== Neuroplastin (NPTN) in Canis lupus ==

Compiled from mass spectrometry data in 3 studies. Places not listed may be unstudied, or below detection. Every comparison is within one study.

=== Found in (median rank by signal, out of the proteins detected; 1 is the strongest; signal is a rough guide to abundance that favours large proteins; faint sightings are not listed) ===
- endothelial colony-forming cells | no. 1400 of 7200 (1 study)

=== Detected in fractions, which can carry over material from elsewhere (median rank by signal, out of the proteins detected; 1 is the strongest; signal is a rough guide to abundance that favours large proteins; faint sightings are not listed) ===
- cerebrospinal fluid, extracellular vesicles | no. 260 of 1300 (1 study)
- dog uterine stromal cells, extracellular vesicles | no. 370 of 2200 (1 study)

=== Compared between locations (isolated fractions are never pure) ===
- pooled cerebrospinal fluid from dogs; SEC fraction 3 (EV-enriched) vs intact CSF: 17× higher (n=3)
- pooled cerebrospinal fluid from dogs; SEC fraction 3 vs SEC fraction 4: 7.1× higher (n=3)
- pooled cerebrospinal fluid from dogs; SEC fraction 3 vs SEC fraction 5: 100× higher (n=3)